== PF3D7_0516200 40S ribosomal protein S11 in Plasmodium falciparum ==

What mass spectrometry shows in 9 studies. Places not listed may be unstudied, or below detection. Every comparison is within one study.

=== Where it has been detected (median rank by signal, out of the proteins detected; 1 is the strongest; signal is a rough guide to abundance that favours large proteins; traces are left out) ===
• cultured cells	no. 75 of 3500 (3 studies, 49 to 250)
• asexual blood stage (Plasmodium falciparum with Homo sapiens)	no. 110 of 5900 (1 study)
• gametocytes	no. 130 of 3300 (2 studies, 41 to 210)
• stage V gametocytes	no. 130 of 2300 (1 study)
• cultured cells (Plasmodium falciparum with Homo sapiens)	no. 630 of 2500 (1 study)

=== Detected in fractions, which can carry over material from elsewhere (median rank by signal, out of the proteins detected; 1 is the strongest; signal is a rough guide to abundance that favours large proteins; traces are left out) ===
• gametocytes, 25-35% sucrose fraction	no. 280 of 1600 (1 study)
• gametocytes, 45-60% sucrose fraction	no. 310 of 1700 (1 study)
• gametocytes, 35-45% sucrose fraction	no. 320 of 1700 (1 study)

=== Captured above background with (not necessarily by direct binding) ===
• GFP-trap pull-downs from nuclear extract of mixed-stage asexual Plasmodium falciparum 3D7 parasites; PHD2-GFP pull-down vs control beads: 2.5-fold (n=4)
• GFP-trap pull-downs from nuclear extract of mixed-stage asexual Plasmodium falciparum 3D7 parasites; PF3D7_0306100-GFP pull-down vs control beads: 2.6-fold (n=4)
• GFP-trap pull-downs from nuclear extract of mixed-stage asexual Plasmodium falciparum 3D7 parasites; PF3D7_1225200-GFP pull-down vs control beads: 2.6-fold (n=4)